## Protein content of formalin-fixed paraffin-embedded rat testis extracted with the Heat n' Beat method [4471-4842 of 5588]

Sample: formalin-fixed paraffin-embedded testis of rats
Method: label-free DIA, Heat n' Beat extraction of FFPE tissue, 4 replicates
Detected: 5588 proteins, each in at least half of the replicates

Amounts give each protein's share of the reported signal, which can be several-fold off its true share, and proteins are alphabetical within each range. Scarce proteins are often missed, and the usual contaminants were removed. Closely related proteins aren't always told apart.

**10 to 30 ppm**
gene	name
AABR07009260.1	
Abcb1a	
Abraxas2	Abraxas 2, BRISC complex subunit
Ahctf1	AT hook containing transcription factor 1
Ajuba	LIM domain-containing protein ajuba
Akap17a	A-kinase anchoring protein 17A
Akt1	non-specific serine/threonine protein kinase
Aktip	AKT-interacting protein
Amacr	Alpha-methylacyl-CoA racemase
Arf6	ADP-ribosylation factor 6
Arhgdib	
Arl8a	ADP-ribosylation factor like GTPase 8A
Aspa	Aspartoacylase
Atg16l1	Autophagy-related protein 16-1
Atg5	Autophagy protein 5
Atp8a1	
Aurka	Aurora kinase A
Baz2a	Bromodomain adjacent to zinc finger domain, 2A
Bdh2	Dehydrogenase/reductase SDR family member 6
Bub1	Mitotic checkpoint serine/threonine-protein kinase BUB1
Capza3	F-actin-capping protein subunit alpha-3
Carm1	Histone-arginine methyltransferase CARM1
Ccdc6	Coiled-coil domain containing 6
Ccnk	
Cdc40	Pre-mRNA-processing factor 17
Cdk5	Cyclin-dependent kinase 5
Cep170	Centrosomal protein of 170 kDa
Cep55	Centrosomal protein of 55 kDa
Cert1	Ceramide transfer protein
Chmp2a	Charged multivesicular body protein 2A
Chmp7	Charged multivesicular body protein 7
Chp1	Calcineurin B homologous protein 1
Cib1	Calcium and integrin-binding protein 1
Cibar1	CBY1 interacting BAR domain containing 1
Cma1	Chymase
Cnot11	CCR4-NOT transcription complex subunit 11
Coa4	
Commd6	COMM domain-containing protein 6
Coq5	2-methoxy-6-polyprenyl-1,4-benzoquinol methylase, mitochondrial
Coro2a	Coronin
Crocc	Ciliary rootlet coiled-coil, rootletin
Ct47b1	Cancer/testis antigen family 47, member B1
Dcun1d3	DCN1-like protein 3
Ddx50	RNA helicase
Derl1	Derlin
Dhx38	RNA helicase
Dlgap5	DLG associated protein 5
Dmac2l	ATP synthase subunit s, mitochondrial
Dmgdh	Dimethylglycine dehydrogenase, mitochondrial
Dnajc1	DnaJ heat shock protein family (Hsp40) member C1
Dnajc15	DnaJ heat shock protein family (Hsp40) member C15
Dock5	Dedicator of cytokinesis 5
Dock9	Dedicator of cytokinesis 9
Dst	Dystonin
Eif1ax	Eukaryotic translation initiation factor 4C
Elmo1	Engulfment and cell motility 1
Elmo2	Engulfment and cell motility 2
Emc4	ER membrane protein complex subunit 4
Enkur	Enkurin, TRPC channel interacting protein
Enpp5	Ectonucleotide pyrophosphatase/phosphodiesterase family member 5
ENSRNOG00000064589	Ig-like domain-containing protein
ENSRNOG00000069838	
Epn2	Epsin 2
Fam114a1	Family with sequence similarity 114, member A1
Fam3c	Protein FAM3C
Fmn1	Formin 1
Fndc3a	Fibronectin type-III domain-containing protein 3A
Foxk2	Forkhead box K2
Frmd8	FERM domain-containing protein 8
Gale	UDP-glucose 4-epimerase
Gas7	Growth arrest-specific protein 7
Gatad2b	
Gba1	Glucosylceramidase
Gbp2	Guanylate-binding protein 2
Gipc1	PDZ domain-containing protein GIPC1
Gosr1	Golgi SNAP receptor complex member 1
Gpatch11	
Grsf1	G-rich sequence factor 1
Gstk1	Glutathione S-transferase kappa 1
Gstm6l	
Gucy1b1	Guanylate cyclase soluble subunit beta-1
Gys1	Glycogen [starch] synthase, muscle
Hif1an	Hypoxia inducible factor 1 subunit alpha inhibitor
Higd2a	HIG1 hypoxia inducible domain family, member 2A
Hirip3	HIRA interacting protein 3
Hmgb3	High mobility group box 3 like 1
Ikbip	Inhibitor of nuclear factor kappa-B kinase-interacting protein
Ints3	Integrator complex subunit 3
Iqck	IQ motif containing K
Itprid2	ITPR interacting domain containing 2
Ivns1abp	Influenza virus NS1A binding protein
Kif1a	Kinesin-like protein KIF1A
Kif22	Kinesin-like protein KIF22
Klc4	Kinesin light chain 4
Letmd1	LETM1 domain containing 1
Lratd2	LRAT domain containing 2
Lrrc37a	Leucine rich repeat containing 37A
Lrrc58	Leucine rich repeat containing 58
Lrrc71	Leucine rich repeat containing 71
Lsm5	U6 snRNA-associated Sm-like protein LSm5
Ltbp1	Latent-transforming growth factor beta-binding protein 1
Ly6k	Lymphocyte antigen 6 family member K
Ly75	Lymphocyte antigen 75
Mageb2	
Mapk14	Mitogen-activated protein kinase 14
Mbl2	Mannose-binding protein C
Mcfd2	Multiple coagulation factor deficiency protein 2 homolog
Med11	Mediator of RNA polymerase II transcription subunit 11
Med15	Mediator of RNA polymerase II transcription subunit 15
Med22	Mediator of RNA polymerase II transcription subunit 22
Mepce	RNA methyltransferase
Minpp1	Multiple inositol polyphosphate phosphatase 1
Mios	Meiosis regulator for oocyte development
Mki67	Marker of proliferation Ki-67
Mkrn1	RING-type E3 ubiquitin transferase
Mlf2	Myeloid leukemia factor 2
Moap1	Modulator of apoptosis 1
Mob2	MOB kinase activator 2
Mroh1	Maestro heat-like repeat family member 1
Mrpl20	Large ribosomal subunit protein bL20m
Mrpl3	Large ribosomal subunit protein uL3m
Mrpl48	Mitochondrial ribosomal protein L48
Mrpl51	Large ribosomal subunit protein mL51
Mrps11	
Mrps6	Small ribosomal subunit protein bS6m
Mt-co1	Cytochrome c oxidase subunit 1
Mxra8	Matrix remodeling-associated protein 8
Naa20	N-alpha-acetyltransferase 20
Nbn	Nibrin
Ndel1	Nuclear distribution protein nudE-like 1
Nfix	Nuclear factor 1
Nherf2	Na(+)/H(+) exchange regulatory cofactor NHE-RF
Nol7	Nucleolar protein 7
Nosip	Nitric oxide synthase-interacting protein
Npl	N-acetylneuraminate lyase
Nup188	Nucleoporin NUP188
Nup58	Nucleoporin p58/p45
Obscn	Obscurin, cytoskeletal calmodulin and titin-interacting RhoGEF
Odr4	Protein odr-4 homolog
Olfml1	Olfactomedin-like protein 1
Olfml3	Olfactomedin-like protein 3
Opa3	Outer mitochondrial membrane lipid metabolism regulator OPA3
Pacsin3	Protein kinase C and casein kinase substrate in neurons 3
Pak4	non-specific serine/threonine protein kinase
Parva	
Pbld	Phenazine biosynthesis-like domain-containing protein
Pex6	Peroxisomal ATPase PEX6
Phax	Phosphorylated adapter RNA export protein
Pik3r4	Phosphoinositide 3-kinase regulatory subunit 4
Pold3	DNA polymerase delta subunit 3
Pon1	Serum paraoxonase/arylesterase 1
Ppat	Amidophosphoribosyltransferase
Ppox	Amine oxidase
Ppp1r10	Serine/threonine-protein phosphatase 1 regulatory subunit 10
Prp2l1	
Prrc1	Protein PRRC1
Prx	Periaxin
Ptprd	protein-tyrosine-phosphatase
Q5M951	UPF0688 protein C1orf174 homolog
Qtrt1	Queuine tRNA-ribosyltransferase catalytic subunit 1
Rab23	Ras-related protein Rab-23
Rab24	RAB24, member RAS oncogene family
Ralgapa1	Ral GTPase activating protein catalytic subunit alpha 1
Rap1gds1	Rap1 GTPase-GDP dissociation stimulator 1
Rb1cc1	RB1-inducible coiled-coil protein 1
Rbm33	RNA-binding protein 33
Renbp	N-acylglucosamine 2-epimerase
RGD1310429	
Rhob	Rho-related GTP-binding protein RhoB
Rhot2	Mitochondrial Rho GTPase 2
Rimoc1	RAB7A interacting MON1-CCZ1 complex subunit 1
Rnf151	Ring finger protein 151
Rsph14	Radial spoke head 14 homolog
RT1-Bb	Rano class II histocompatibility antigen, B-1 beta chain
Safb2	Scaffold attachment factor B2
Samd4b	Sterile alpha motif domain containing 4B
Sdad1	Protein SDA1 homolog
Secisbp2	Selenocysteine insertion sequence-binding protein 2
Senp3	SUMO specific peptidase 3
Serpina6	Corticosteroid-binding globulin
Setd3	Actin-histidine N-methyltransferase
Sfswap	Splicing factor, suppressor of white-apricot homolog
Sgf29	SAGA-associated factor 29
Slc12a2	Solute carrier family 12 member 2
Slc27a4	Arachidonate--CoA ligase
Slc2a1	Solute carrier family 2, facilitated glucose transporter member 1
Slc2a8	Solute carrier family 2, facilitated glucose transporter member 8
Smarca2	SWI/SNF related, matrix associated, actin dependent regulator of chromatin, subfamily a, member 2
Smc5	Structural maintenance of chromosomes protein 5
Snx4	Sorting nexin-4
Spata32	Spermatogenesis-associated protein 32
Star	Steroidogenic acute regulatory protein, mitochondrial
Stk10	Serine/threonine-protein kinase 10
Strip1	
Tap1	Antigen peptide transporter 1
Tap2	Antigen peptide transporter 2
Tbc1d1	
Tbrg4	FAST kinase domain-containing protein 4
Thbs1	Thrombospondin-1
Thumpd3	THUMP domain containing 3
Thy1	Thy-1 membrane glycoprotein
Tlk2	Tousled-like kinase 2
Tmem115	Transmembrane protein 115
Tmem120a	Transmembrane protein 120A
Tmem256	Transmembrane protein 256
Trim3	RING-type E3 ubiquitin transferase
Ttc7b	Tetratricopeptide repeat domain 7B
Ttgn1	Trans-Golgi network integral membrane protein TGN38
Tubgcp2	
Tusc1	Tumor suppressor candidate 1
Tyms	Thymidylate synthase
Ufsp2	Ufm1-specific protease 2
Ulk4	Serine/threonine-protein kinase ULK4
Vamp8	Vesicle-associated membrane protein 8
Vhl	von Hippel-Lindau disease tumor suppressor
Vipas39	Spermatogenesis-defective protein 39 homolog
Vps33b	Vacuolar protein sorting-associated protein 33B
Vps41	Vacuolar protein sorting-associated protein 41 homolog
Vps52	Vacuolar protein sorting-associated protein 52 homolog
Washc1	WASH complex subunit 1
Wdr44	WD repeat-containing protein 44
Wrnip1	ATPase WRNIP1
Wwp1	NEDD4-like E3 ubiquitin-protein ligase WWP1
Zc3hc1	Zc3hc1 protein
Zpbp2	Zona pellucida-binding protein 2

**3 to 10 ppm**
gene	protein
Ahnak2	AHNAK nucleoprotein 2
Akt1s1	AKT1 substrate 1
Anapc5	Anaphase-promoting complex subunit 5
Ankrd44	Ankyrin repeat domain 44
Apcs	Serum amyloid P-component
Apoo	MICOS complex subunit
App	Amyloid-beta precursor protein
Arfgef1	Brefeldin A-inhibited guanine nucleotide-exchange protein 1
Arhgef11	Rho guanine nucleotide exchange factor 11
Arid3b	AT-rich interactive domain-containing protein 3
Bbx	BBX high mobility group box domain containing
Becn1	Beclin-1
Bicd2	BICD cargo adaptor 2
Brap	BRCA1-associated protein
Capn5	Calpain-5
Catsperb	Cation channel sperm associated auxiliary subunit beta
Ccdc90b	Coiled-coil domain-containing protein 90B, mitochondrial
Ccnh	Cyclin-H
Cd44	CD44 antigen
Cd81	Tetraspanin
Cdh13	
Cdk13	Cyclin-dependent kinase 13
Cdk9	Cyclin-dependent kinase 9
Cds2	Phosphatidate cytidylyltransferase 2
Cfap58	Cilia and flagella associated protein 58
Ciao2a	
Ciao3	Cytosolic iron-sulfur assembly component 3
Clec2d11	C-type lectin domain family 2 member D11
Clic3	Chloride intracellular channel 3
Clptm1	
Clptm1l	
Cnp	2',3'-cyclic-nucleotide 3'-phosphodiesterase
Coa7	Cytochrome c oxidase assembly factor 7
Ctsz	Cathepsin Z
Dhx29	ATP-dependent RNA helicase DHX29
Dhx40	Probable ATP-dependent RNA helicase DHX40
Diaph2	Diaphanous-related formin 2
Dido1	Death-inducer obliterator 1
Dis3l2	DIS3-like exonuclease 2
Dmrtb1	DMRT-like family B with proline-rich C-terminal, 1
Dnajc24	DnaJ homolog subfamily C member 24
Dnase2	Deoxyribonuclease-2-alpha
Echdc3	Enoyl-CoA hydratase domain-containing protein 3, mitochondrial
Efcab5	EF-hand calcium binding domain 5
Ehbp1	EH domain binding protein 1
Eloa	Elongin-A
Emc10	ER membrane protein complex subunit 10
Endod1	Endonuclease domain containing 1
ENSRNOG00000068085	
ENSRNOG00000069456	Nicotinamide riboside kinase 1
Epb41l5	Band 4.1-like protein 5
Evc2	EvC ciliary complex subunit 2
Fkbp11	peptidylprolyl isomerase
Ftmt	Ferritin
Gcat	Glycine C-acetyltransferase
Gipc2	PDZ domain-containing protein GIPC2
Gmcl1-ps1	Germ cell-less 1, spermatogenesis associated, pseudogene 1
Gmpr2	GMP reductase
Gramd1a	Protein Aster-A
Hebp1	Heme-binding protein 1
Hectd1	E3 ubiquitin-protein ligase
Hmg20a	High mobility group protein 20A
Impact	Protein IMPACT
Ints1	Integrator complex subunit 1
Ints4	Integrator complex subunit 4
Ints9	Integrator complex subunit 9
Itga8	Integrin subunit alpha 8
Itih5	Inter-alpha-trypsin inhibitor heavy chain 5
Itm2b	Integral membrane protein 2B
Jcad	Junctional cadherin 5 associated
Kif15	Kinesin-like protein KIF15
Larp4b	La ribonucleoprotein 4B
Lmf2	Lipase maturation factor 2
LOC102553785	
LOC120097781	
Lonp2	Lon protease homolog 2, peroxisomal
Map1a	Microtubule-associated protein 1A
Mapkbp1	Mitogen activated protein kinase binding protein 1
Med10	Mediator of RNA polymerase II transcription subunit 10
Mif4gd	MIF4G domain-containing protein
Mindy1	Ubiquitin carboxyl-terminal hydrolase MINDY-1
Mns1	Meiosis-specific nuclear structural protein 1
Mpc1l	Mitochondrial pyruvate carrier
Mphosph8	M-phase phosphoprotein 8
Mrpl32	Large ribosomal subunit protein bL32m
Mrps15	Small ribosomal subunit protein uS15m
Mrps17	
Myo18a	Myosin XVIIIa
Myzap	Myocardial zonula adherens protein
Naa38	
Ncor2	Nuclear receptor co-repressor 2
Neo1	Neogenin
Ocln	Occludin
Osbp2	Oxysterol-binding protein
Oxnad1	Oxidoreductase NAD-binding domain-containing protein 1
Pars2	Probable proline--tRNA ligase, mitochondrial
Paxbp1	PAX3 and PAX7 binding protein 1
Phf14	PHD finger protein 14
Pip5k1a	Phosphatidylinositol-4-phosphate 5-kinase, type 1, alpha
Plekha1	Pleckstrin homology domain containing A1
Plekha6	Pleckstrin homology domain containing A6
Plppr4	Phospholipid phosphatase related 4
Ppp1r14a	Protein phosphatase 1 regulatory subunit 14A
Prkci	Protein kinase C iota type
Ptpn13	Tyrosine-protein phosphatase non-receptor type 13
Ptpn6	Tyrosine-protein phosphatase non-receptor type
Pwwp3b	Melanoma associated antigen (Mutated) 1-like 1
Rab3il1	Guanine nucleotide exchange factor for Rab-3A
Rab3ip	Rab-3A-interacting protein
Rabepk	Rab9 effector protein with kelch motifs
Rbm28	RNA-binding protein 28
RGD1309362	Similar to interferon-inducible GTPase
Ro60	RNA-binding protein RO60
Rrp12	Ribosomal RNA processing 12
RT1-Db1	Rano class II histocompatibility antigen, D-1 beta chain
Setd7	Histone-lysine N-methyltransferase SETD7
Sgcd	Sarcoglycan, delta
Sgsh	N-sulfoglucosamine sulfohydrolase
Slc33a1	Acetyl-coenzyme A transporter 1
Slc38a10	Solute carrier family 38 member 10
Slc4a2	Anion exchange protein 2
Slc9a6	Sodium/hydrogen exchanger 6
Smad1	Mothers against decapentaplegic homolog 1
Spice1	Spindle and centriole-associated protein 1
Sqstm1	Sequestosome-1
Stag1	Cohesin subunit SA
Stambp	STAM-binding protein
Stn1	CST complex subunit STN1
Suco	SUN domain-containing ossification factor
Svil	Supervillin
Taok1	Serine/threonine-protein kinase TAO1
Tln2	
Tmem106b	Transmembrane protein 106B
Tnxb	Tenascin XB
Tox4	
Trim24	RING-type E3 ubiquitin transferase
Ttc21a	Tetratricopeptide repeat domain 21A
Tut1	Speckle targeted PIP5K1A-regulated poly(A) polymerase
Ube2t	Ubiquitin-conjugating enzyme E2 T
Ubtd2	
Upf3b	UPF3B, regulator of nonsense mediated mRNA decay
Usp3	Ubiquitin carboxyl-terminal hydrolase
Vamp4	Vesicle-associated membrane protein 4
Wdr90	
Wnk4	non-specific serine/threonine protein kinase
Yme1l1	ATP-dependent zinc metalloprotease YME1L1
Zmpste24	CAAX prenyl protease